== PLEOSDRAFT_1063808 (S-(hydroxymethyl)glutathione dehydrogenase), Pleurotus ostreatus ==

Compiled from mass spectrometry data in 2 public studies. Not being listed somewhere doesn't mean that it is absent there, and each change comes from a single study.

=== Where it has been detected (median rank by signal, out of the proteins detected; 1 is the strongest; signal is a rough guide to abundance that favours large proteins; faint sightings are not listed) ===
* cultured cells: #380 of 3500 (2 studies, 350 to 410)

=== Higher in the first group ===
* Pleurotus ostreatus mycelium grown in submerged culture; xylose only vs glucose only as carbon source: 1.9-fold (n=2)
* Pleurotus ostreatus mycelium grown in submerged culture; 70% glucose/30% xylose vs glucose only as carbon source: 1.5-fold (n=2)
* Pleurotus ostreatus mycelium grown in submerged culture; 30% glucose/70% xylose vs glucose only as carbon source: 2.3-fold (n=2)